== Trypanosoma brucei Tb927.8.2540 – 3-ketoacyl-CoA thiolase ==

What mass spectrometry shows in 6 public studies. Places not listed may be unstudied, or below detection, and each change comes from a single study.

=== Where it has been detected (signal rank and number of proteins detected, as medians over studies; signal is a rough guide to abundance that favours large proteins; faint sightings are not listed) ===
- bloodstream form [#140 of 3900 (1 study)]
- cultured cells [#170 of 3700 (4 studies, 160 to 180)]

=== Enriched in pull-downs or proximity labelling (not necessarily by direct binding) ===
- TbVPS23 pull-down vs untagged control pull-down — anti-GFP pull-downs from cryomilled Trypanosoma brucei cells — 3.5-fold (n=2)